Protein bunched, class 2/F/G isoform (bun), Drosophila melanogaster [Q24523]

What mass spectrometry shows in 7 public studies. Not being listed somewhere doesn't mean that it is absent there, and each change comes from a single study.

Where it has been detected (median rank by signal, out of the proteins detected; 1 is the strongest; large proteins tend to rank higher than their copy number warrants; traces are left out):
- testis  rank 1400 of 5700 (1 study)
- head  rank 2200 of 5300 (3 studies, 240 to 2500)
- prepupa  rank 3500 of 6900 (1 study)

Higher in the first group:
- Fl(2)d knockdown vs lacZ control knockdown — Drosophila S2R+ cells — 1.6× (n=4)

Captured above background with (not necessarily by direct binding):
- anti-dCoREST pull-down vs IgG control — anti-dCoREST pull-downs from nuclear extracts of Drosophila melanogaster S2 cells — quantified only in anti-dCoREST (n=4)